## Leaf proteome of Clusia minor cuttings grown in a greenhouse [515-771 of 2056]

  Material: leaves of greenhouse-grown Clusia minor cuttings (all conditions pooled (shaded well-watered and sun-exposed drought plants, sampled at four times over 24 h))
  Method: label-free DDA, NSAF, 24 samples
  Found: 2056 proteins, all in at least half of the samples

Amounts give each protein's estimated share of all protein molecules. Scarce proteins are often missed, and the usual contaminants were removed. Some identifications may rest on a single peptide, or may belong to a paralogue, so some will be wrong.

Elongation factor 1-alpha (Cmi0.g88162.t1): 0.061%; Ribulose bisphosphate carboxylase/oxygenase activase, chloroplastic (Cmi0.g56054.t1): 0.061%; Malate dehydrogenase, chloroplastic (Cmi0.g54283.t1): 0.061%; 40S ribosomal protein S2-4 (Cmi0.g17834.t1): 0.06%; hypothetical protein (Cmi0.g74323.t1): 0.06%; Succinate--CoA ligase (Cmi0.g25400.t1): 0.06%; NADP-dependent malic enzyme (Cmi0.g82073.t1): 0.06%; Major allergen Mal d 1 (Cmi0.g84535.t1): 0.06%; Oxygen-evolving enhancer protein 1, chloroplastic (Cmi0.g49798.t1): 0.06%; Aconitate hydratase, cytoplasmic (Cmi0.g76487.t1): 0.06%; Endoplasmin homolog (Cmi0.g80112.t1): 0.06%; Carbonic anhydrase, chloroplastic (Cmi0.g10394.t1): 0.06%; Succinate-semialdehyde dehydrogenase, mitochondrial (Cmi0.g27675.t1): 0.06%.
Chalcone isomerase-like protein 2 (Cmi0.g1632.t1): 0.059%; Nucleoside diphosphate kinase IV, chloroplastic/mitochondrial (Cmi0.g86865.t1): 0.059%; Nascent polypeptide-associated complex subunit alpha-like protein (Cmi0.g55788.t1): 0.059%; Proteasome subunit beta type-6 (Cmi0.g20081.t1): 0.059%; Elongation factor 1-alpha (Cmi0.g20842.t1): 0.059%; Desiccation-related protein PCC13-62 (Cmi0.g26682.t1): 0.059%; Chlorophyll a-b binding protein CP24 10A, chloroplastic (Cmi0.g46164.t1): 0.059%; Malate dehydrogenase (Cmi0.g25745.t1): 0.059%; UDP-glucose 4-epimerase GEPI48 (Cmi0.g67904.t1): 0.059%; Tubulin alpha-5 chain (Cmi0.g33555.t1): 0.058%; Ubiquinol oxidase, mitochondrial (Cmi0.g40117.t1): 0.058%; Nascent polypeptide-associated complex subunit alpha-like protein 2 (Cmi0.g5812.t1): 0.058%, seen in 23 of 24; Gamma carbonic anhydrase 1, mitochondrial (Cmi0.g71308.t1): 0.058%.
Uncharacterized protein At2g37660, chloroplastic (Cmi0.g10832.t1): 0.058%; Superoxide dismutase (Cmi0.g7599.t1): 0.058%; Probable ATP synthase 24 kDa subunit, mitochondrial (Cmi0.g4923.t1): 0.058%; Probable fructokinase-6, chloroplastic (Cmi0.g10799.t1): 0.058%; Stem-specific protein TSJT1 (Cmi0.g81528.t1): 0.058%; 60S ribosomal protein L7-2 (Cmi0.g73532.t1): 0.058%; Membrane steroid-binding protein 1 (Cmi0.g52770.t1): 0.057%; Guanine nucleotide-binding protein subunit beta-like protein (Cmi0.g17482.t1): 0.057%; 60S acidic ribosomal protein P2-4 (Cmi0.g47067.t1): 0.057%; Proteasome subunit alpha type-5 (Cmi0.g11482.t1): 0.057%; Hydroxyphenylpyruvate reductase (Cmi0.g56686.t1): 0.057%; Chlorophyll a-b binding protein P4, chloroplastic (Cmi0.g33289.t1): 0.057%, seen in 22 of 24; 60S ribosomal protein L11 (Cmi0.g50029.t1): 0.057%.
Ubiquitin-40S ribosomal protein S27a (Cmi0.g34241.t1): 0.057%; 60S acidic ribosomal protein P2-4 (Cmi0.g4548.t1): 0.057%; Cyclase-like protein 2 (Cmi0.g17009.t1): 0.056%; Chaperonin CPN60-2, mitochondrial (Cmi0.g29740.t1): 0.056%; 60S ribosomal protein L14-1 (Cmi0.g19516.t1): 0.056%; Isoprene synthase, chloroplastic (Cmi0.g10241.t1): 0.056%; Elongation factor 1-beta 1 (Cmi0.g8110.t1): 0.056%; 40S ribosomal protein S10-1 (Cmi0.g32352.t1): 0.056%; 40S ribosomal protein S15a-1 (Cmi0.g943.t1): 0.056%, seen in 23 of 24; Uncharacterized protein Os08g0359500 (Cmi0.g27319.t2): 0.055%; Hexokinase-1 (Cmi0.g81691.t1): 0.055%; Prohibitin-2, mitochondrial (Cmi0.g6979.t1): 0.055%; NADH dehydrogenase [ubiquinone] 1 alpha subcomplex subunit 13-B (Cmi0.g31532.t1): 0.055%.
Protein MET1, chloroplastic (Cmi0.g97938.t1): 0.055%; 40S ribosomal protein S3-1 (Cmi0.g76562.t1): 0.055%; GTP-binding protein YPTM2 (Cmi0.g75092.t1): 0.055%; ATP synthase subunit O, mitochondrial (Cmi0.g20809.t1): 0.055%; ATP synthase subunit b', chloroplastic (Cmi0.g81919.t1): 0.055%; Glucose-6-phosphate isomerase, cytosolic (Cmi0.g63653.t1): 0.054%, seen in 23 of 24; hypothetical protein (Cmi0.g31435.t1): 0.054%; hypothetical protein (Cmi0.g39967.t1): 0.054%; S-formylglutathione hydrolase (Cmi0.g67025.t1): 0.054%; Bifunctional L-3-cyanoalanine synthase/cysteine synthase 1, mitochondrial (Cmi0.g30153.t1): 0.054%; U2 small nuclear ribonucleoprotein A' (Cmi0.g23760.t1): 0.054%; Photosystem II 10 kDa polypeptide, chloroplastic (Cmi0.g26078.t1): 0.054%, seen in 22 of 24; Stress-response A/B barrel domain-containing protein UP3 (Cmi0.g12664.t1): 0.054%.
Mitochondrial phosphate carrier protein 3, mitochondrial (Cmi0.g44649.t1): 0.054%; 3-oxo-Delta(4,5)-steroid 5-beta-reductase (Cmi0.g24376.t1): 0.054%; Temperature-induced lipocalin-1 (Cmi0.g18527.t1): 0.054%; GTP-binding protein SAR1A (Cmi0.g84502.t1): 0.054%, seen in 22 of 24; Ras-related protein RABD1 (Cmi0.g83792.t1): 0.053%; Probable E3 ubiquitin-protein ligase WAVH2 (Cmi0.g91651.t1): 0.053%; 10 kDa chaperonin, mitochondrial (Cmi0.g68926.t1): 0.053%, seen in 21 of 24; Cell division protein FtsZ homolog 2-2, chloroplastic (Cmi0.g60574.t1): 0.053%; ATP synthase subunit b', chloroplastic (Cmi0.g76162.t1): 0.053%; Hexokinase-1 (Cmi0.g27652.t1): 0.053%; Hsp70-Hsp90 organizing protein 3 (Cmi0.g50443.t1): 0.053%; Alpha-L-arabinofuranosidase 1 (Cmi0.g46231.t1): 0.053%; 60S acidic ribosomal protein P2-4 (Cmi0.g70243.t1): 0.053%.
60S ribosomal protein L7-4 (Cmi0.g23717.t1): 0.053%; Phosphoglycolate phosphatase 1A, chloroplastic (Cmi0.g52691.t1): 0.053%; 40S ribosomal protein SA (Cmi0.g39423.t1): 0.053%; 2-alkenal reductase (NADP(+)-dependent) (Cmi0.g4232.t1): 0.053%; Isoprene synthase, chloroplastic (Cmi0.g43542.t1): 0.053%; Linoleate 13S-lipoxygenase 2-1, chloroplastic (Cmi0.g31971.t1): 0.053%; Protein MET1, chloroplastic (Cmi0.g74966.t1): 0.052%; Thioredoxin M-type, chloroplastic (Cmi0.g35095.t1): 0.052%; Proteasome subunit alpha type-5 (Cmi0.g20357.t1): 0.052%; 40S ribosomal protein S23 (Cmi0.g50195.t1): 0.052%; 30S ribosomal protein S5, chloroplastic (Cmi0.g17675.t1): 0.052%; GrpE protein homolog 2, mitochondrial (Cmi0.g38011.t1): 0.052%; Glutamate decarboxylase 1 (Cmi0.g16775.t1): 0.052%.
hypothetical protein (Cmi0.g84037.t1): 0.052%, seen in 23 of 24; 2-methyl-6-phytyl-1,4-hydroquinone methyltransferase, chloroplastic (Cmi0.g68098.t1): 0.052%; RNA-binding protein CP33, chloroplastic (Cmi0.g34178.t1): 0.052%; Carboxyvinyl-carboxyphosphonate phosphorylmutase, chloroplastic (Cmi0.g14341.t1): 0.052%; Protein HHL1, chloroplastic (Cmi0.g27075.t1): 0.052%; 60S ribosomal protein L35a-3 (Cmi0.g1593.t1): 0.052%, seen in 23 of 24; Peptidyl-prolyl cis-trans isomerase FKBP12 (Cmi0.g19789.t1): 0.052%; Glutamate decarboxylase 1 (Cmi0.g52245.t1): 0.052%; Outer envelope pore protein 24A, chloroplastic (Cmi0.g24232.t1): 0.052%; 60S ribosomal protein L21-1 (Cmi0.g62770.t1): 0.052%; Desiccation-related protein PCC13-62 (Cmi0.g84178.t1): 0.052%; Nascent polypeptide-associated complex subunit alpha-like protein (Cmi0.g1646.t1): 0.051%; Cyclase-like protein 2 (Cmi0.g22195.t1): 0.051%.
Universal stress protein A-like protein (Cmi0.g74768.t1): 0.051%; Pyruvate kinase 1, cytosolic (Cmi0.g74401.t1): 0.051%; Photosystem II CP43 reaction center protein (Cmi0.g2543.t1): 0.051%; Hsp70-Hsp90 organizing protein 3 (Cmi0.g89286.t1): 0.051%; Secoisolariciresinol dehydrogenase (Cmi0.g10373.t1): 0.051%; Histone H3.3 (Cmi0.g95988.t1): 0.051%, seen in 23 of 24; 26S proteasome regulatory subunit S10B homolog B (Cmi0.g92287.t1): 0.051%; hypothetical protein (Cmi0.g19326.t1): 0.051%; Probable aldo-keto reductase 2 (Cmi0.g59532.t1): 0.051%; Stress-response A/B barrel domain-containing protein UP3 (Cmi0.g3625.t1): 0.051%; Glutamate-1-semialdehyde 2,1-aminomutase 2, chloroplastic (Cmi0.g35502.t1): 0.051%; Proteasome subunit beta type-6 (Cmi0.g66633.t1): 0.051%; Mitochondrial outer membrane protein porin of 36 kDa (Cmi0.g53101.t1): 0.051%.
40S ribosomal protein S25 (Cmi0.g21968.t1): 0.051%, seen in 22 of 24; Monodehydroascorbate reductase (Cmi0.g84607.t1): 0.051%; Non-functional NADPH-dependent codeinone reductase 2 (Cmi0.g38986.t1): 0.051%; Phosphoglycolate phosphatase 1A, chloroplastic (Cmi0.g78150.t1): 0.05%; Outer envelope pore protein 24B, chloroplastic (Cmi0.g63657.t1): 0.05%; ACT domain-containing protein ACR12 (Cmi0.g53499.t1): 0.05%; Membrane steroid-binding protein 1 (Cmi0.g50930.t1): 0.05%; GTP-binding protein YPTM2 (Cmi0.g24007.t1): 0.05%; Membrane-associated 30 kDa protein, chloroplastic (Cmi0.g91652.t1): 0.05%; Peptidyl-prolyl cis-trans isomerase FKBP62 (Cmi0.g46051.t1): 0.05%; Probable fructokinase-7 (Cmi0.g31087.t1): 0.05%; 17.9 kDa class II heat shock protein (Cmi0.g54523.t1): 0.05%, seen in 22 of 24; Lactoylglutathione lyase (Cmi0.g12296.t1): 0.05%.
Presequence protease 2, chloroplastic/mitochondrial (Cmi0.g35979.t1): 0.05%; TPR repeat-containing thioredoxin TDX (Cmi0.g75032.t1): 0.05%; Probable pectinesterase/pectinesterase inhibitor 40 (Cmi0.g94695.t1): 0.05%; Protein DJ-1 homolog B (Cmi0.g74661.t1): 0.049%; Ubiquitin-conjugating enzyme E2 variant 1C (Cmi0.g9915.t1): 0.049%; 60S ribosomal protein L23a (Cmi0.g1202.t1): 0.049%, seen in 23 of 24; Protein disulfide-isomerase like 2-2 (Cmi0.g86300.t1): 0.049%; 40S ribosomal protein S5 (Cmi0.g88530.t1): 0.049%; Tubulin alpha-3 chain (Cmi0.g44038.t1): 0.049%; Desiccation protectant protein Lea14 homolog (Cmi0.g20652.t1): 0.049%; Glycine dehydrogenase (decarboxylating), mitochondrial (Cmi0.g41955.t1): 0.049%; Probable E3 ubiquitin-protein ligase WAVH2 (Cmi0.g20619.t1): 0.049%; NADP-dependent malic enzyme (Cmi0.g52907.t1): 0.049%.
NADH dehydrogenase [ubiquinone] 1 alpha subcomplex subunit 9, mitochondrial (Cmi0.g14168.t1): 0.049%, seen in 23 of 24; Ras-related protein Rab7 (Cmi0.g67185.t1): 0.048%; 3-oxo-Delta(4,5)-steroid 5-beta-reductase (Cmi0.g36818.t1): 0.048%; Thioredoxin M-type, chloroplastic (Cmi0.g87050.t1): 0.048%; Beta-hexosaminidase 3 (Cmi0.g19755.t1): 0.048%; Ferredoxin-thioredoxin reductase, variable chain (Cmi0.g7850.t1): 0.048%, seen in 21 of 24; 50S ribosomal protein L6, chloroplastic (Cmi0.g32706.t1): 0.048%; Leucine aminopeptidase 2, chloroplastic (Cmi0.g17267.t1): 0.048%; Universal stress protein PHOS32 (Cmi0.g15286.t1): 0.048%; 40S ribosomal protein S4 (Cmi0.g80418.t1): 0.048%; Proline iminopeptidase (Cmi0.g7338.t1): 0.048%; Aconitate hydratase, cytoplasmic (Cmi0.g2171.t1): 0.048%; Membrane-associated 30 kDa protein, chloroplastic (Cmi0.g56109.t1): 0.048%.
Glycine dehydrogenase (decarboxylating), mitochondrial (Cmi0.g89173.t1): 0.048%; Dihydrolipoyllysine-residue acetyltransferase component 2 of pyruvate dehydrogenase complex, mitochondrial (Cmi0.g72768.t1): 0.047%; Major strawberry allergen Fra a 1.06 (Cmi0.g26626.t1): 0.047%, seen in 23 of 24; Hsp70-Hsp90 organizing protein 3 (Cmi0.g32476.t1): 0.047%; Ribulose bisphosphate carboxylase large chain (Cmi0.g41365.t1): 0.047%, seen in 18 of 24; Fructose-bisphosphate aldolase 2, chloroplastic (Cmi0.g53812.t1): 0.047%; Proteasome subunit alpha type-2-A (Cmi0.g71168.t1): 0.047%, seen in 23 of 24; hypothetical protein (Cmi0.g99196.t1): 0.047%; Elongation factor 2 (Cmi0.g43086.t1): 0.047%; Cmi0.g81515.t1: 0.047%; 22.0 kDa heat shock protein (Cmi0.g25769.t1): 0.047%, seen in 19 of 24; Glucose-6-phosphate isomerase, cytosolic (Cmi0.g24228.t1): 0.047%, seen in 23 of 24; hypothetical protein (Cmi0.g94159.t1): 0.047%.
Proteasome subunit alpha type-2-A (Cmi0.g62200.t1): 0.047%, seen in 23 of 24; Aquaporin PIP2-7 (Cmi0.g29898.t1): 0.047%; Glutathione S-transferase L3 (Cmi0.g55041.t1): 0.047%; 60S ribosomal protein L21-1 (Cmi0.g60331.t1): 0.046%; 3-ketoacyl-CoA thiolase 2, peroxisomal (Cmi0.g70356.t1): 0.046%; Chlorophyll a-b binding protein 6A, chloroplastic (Cmi0.g12186.t1): 0.046%; Thioredoxin-like protein AAED1, chloroplastic (Cmi0.g32627.t1): 0.046%; Cell division cycle protein 48 homolog (Cmi0.g74459.t1): 0.046%; Ankyrin repeat domain-containing protein 2B (Cmi0.g81051.t1): 0.046%; Cell division cycle protein 48 homolog (Cmi0.g26139.t1): 0.046%; 26S proteasome regulatory subunit 6A homolog (Cmi0.g76729.t1): 0.046%; Calvin cycle protein CP12-2, chloroplastic (Cmi0.g34286.t1): 0.046%, seen in 23 of 24; hypothetical protein (Cmi0.g15501.t1): 0.046%, seen in 23 of 24.
hypothetical protein (Cmi0.g25770.t1): 0.046%, seen in 23 of 24; Probable voltage-gated potassium channel subunit beta (Cmi0.g7568.t1): 0.046%; CBS domain-containing protein CBSX3, mitochondrial (Cmi0.g1291.t1): 0.045%, seen in 23 of 24; ATP synthase delta chain, chloroplastic (Cmi0.g11688.t1): 0.045%; 2-isopropylmalate synthase 1, chloroplastic (Cmi0.g85820.t1): 0.045%; Ras-related protein Rab7 (Cmi0.g42858.t1): 0.045%; Splicing factor 3B subunit 6-like protein (Cmi0.g82741.t1): 0.045%, seen in 19 of 24; 26S proteasome regulatory subunit 6A homolog A (Cmi0.g28099.t1): 0.045%; Chlorophyll a-b binding protein 13, chloroplastic (Cmi0.g52178.t1): 0.045%; Probable voltage-gated potassium channel subunit beta (Cmi0.g7740.t1): 0.045%; GTP-binding nuclear protein Ran-1 (Cmi0.g65548.t1): 0.045%; Beta-fructofuranosidase, soluble isoenzyme I (Cmi0.g31195.t1): 0.045%; U2 small nuclear ribonucleoprotein A' (Cmi0.g49359.t1): 0.045%.
UDP-arabinopyranose mutase 3 (Cmi0.g53697.t1): 0.045%; Elongation factor G-1, chloroplastic (Cmi0.g37287.t1): 0.045%, seen in 23 of 24; Citrate synthase 4, mitochondrial (Cmi0.g31285.t1): 0.045%; 60S acidic ribosomal protein P1-2 (Cmi0.g69424.t1): 0.045%, seen in 21 of 24; Malate dehydrogenase, glyoxysomal (Cmi0.g32102.t1): 0.045%; Small heat shock protein, chloroplastic (Cmi0.g61481.t1): 0.045%, seen in 23 of 24; UDP-glucose 4-epimerase GEPI48 (Cmi0.g18761.t1): 0.045%, seen in 23 of 24; Probable NAD(P)H dehydrogenase (quinone) FQR1-like 1 (Cmi0.g15484.t1): 0.045%, seen in 23 of 24; NADP-dependent malic enzyme (Cmi0.g1712.t1): 0.045%; Probable voltage-gated potassium channel subunit beta (Cmi0.g60441.t1): 0.044%; Photosystem I P700 chlorophyll a apoprotein A2 (Cmi0.g13965.t1): 0.044%; Serpin-ZX (Cmi0.g63699.t1): 0.044%; Citrate synthase, glyoxysomal (Cmi0.g65605.t1): 0.044%.
Soluble inorganic pyrophosphatase 4 (Cmi0.g36510.t1): 0.044%; Probable UDP-arabinopyranose mutase 1 (Cmi0.g24864.t1): 0.044%; Adenylate kinase 4 (Cmi0.g20960.t1): 0.044%; V-type proton ATPase subunit B 1 (Cmi0.g10885.t1): 0.044%; Monooxygenase 3 (Cmi0.g65869.t1): 0.044%; Glycerophosphodiester phosphodiesterase GDPD6 (Cmi0.g78096.t1): 0.044%; Protease Do-like 1, chloroplastic (Cmi0.g73.t1): 0.044%; Fructokinase-2 (Cmi0.g20600.t1): 0.044%; 50S ribosomal protein L31, chloroplastic (Cmi0.g65730.t1): 0.044%, seen in 23 of 24; Eukaryotic translation initiation factor 5A (Cmi0.g17262.t1): 0.044%; Probable aldo-keto reductase 2 (Cmi0.g46347.t1): 0.044%; Red chlorophyll catabolite reductase, chloroplastic (Cmi0.g31901.t1): 0.044%; Small nuclear ribonucleoprotein SmD1b (Cmi0.g18974.t1): 0.044%, seen in 20 of 24.
Peptide methionine sulfoxide reductase (Cmi0.g5370.t1): 0.044%; NAD(P)H-quinone oxidoreductase subunit H, chloroplastic (Cmi0.g67045.t1): 0.043%; Universal stress protein A-like protein (Cmi0.g26666.t1): 0.043%; Cell division cycle protein 48 homolog (Cmi0.g11889.t1): 0.043%; 26S proteasome regulatory subunit 8 homolog A (Cmi0.g65228.t1): 0.043%; Serpin-ZX (Cmi0.g24278.t1): 0.043%; Mitochondrial dicarboxylate/tricarboxylate transporter DTC (Cmi0.g44039.t1): 0.043%; Protein disulfide-isomerase like 2-2 (Cmi0.g74753.t1): 0.043%; Temperature-induced lipocalin-1 (Cmi0.g18526.t1): 0.043%; Probable pyridoxal 5'-phosphate synthase subunit PDX1 (Cmi0.g82645.t1): 0.043%, seen in 23 of 24; Ras-related protein RABH1e (Cmi0.g58532.t1): 0.042%; D-3-phosphoglycerate dehydrogenase 1, chloroplastic (Cmi0.g1799.t1): 0.042%; Aconitate hydratase 3, mitochondrial (Cmi0.g35510.t1): 0.042%.
hypothetical protein (Cmi0.g26359.t1): 0.042%; 40S ribosomal protein S19-3 (Cmi0.g56783.t1): 0.042%, seen in 23 of 24; 30S ribosomal protein S13, chloroplastic (Cmi0.g22317.t1): 0.042%; Elongation factor 1-delta (Cmi0.g1480.t1): 0.042%, seen in 22 of 24; Glycine--tRNA ligase, mitochondrial 1 (Cmi0.g58098.t1): 0.042%; 40S ribosomal protein S2-4 (Cmi0.g87790.t1): 0.042%; Hexokinase-1 (Cmi0.g63900.t1): 0.042%; 40S ribosomal protein S10-2 (Cmi0.g53810.t1): 0.042%; Patellin-3 (Cmi0.g74034.t1): 0.042%; Glutathione reductase, chloroplastic (Cmi0.g12084.t1): 0.042%; ATP synthase delta chain, chloroplastic (Cmi0.g1952.t1): 0.042%; Probable lactoylglutathione lyase, chloroplastic (Cmi0.g52892.t1): 0.042%; Aspartate aminotransferase, cytoplasmic (Cmi0.g22694.t1): 0.042%.
3-oxo-Delta(4,5)-steroid 5-beta-reductase (Cmi0.g80731.t1): 0.042%; ATP-dependent Clp protease proteolytic subunit-related protein 4, chloroplastic (Cmi0.g2888.t1): 0.041%; Peptidyl-prolyl cis-trans isomerase FKBP62 (Cmi0.g97400.t1): 0.041%; 60S ribosomal protein L14-1 (Cmi0.g29764.t1): 0.041%, seen in 23 of 24; 6-phosphogluconate dehydrogenase, decarboxylating 2 (Cmi0.g72667.t1): 0.041%; 60S ribosomal protein L4-1 (Cmi0.g45948.t1): 0.041%; Beta-hexosaminidase 3 (Cmi0.g34139.t1): 0.041%; Probable plastid-lipid-associated protein 12, chloroplastic (Cmi0.g80467.t1): 0.041%; hypothetical protein (Cmi0.g38543.t1): 0.041%; 17.4 kDa class III heat shock protein (Cmi0.g57109.t1): 0.041%.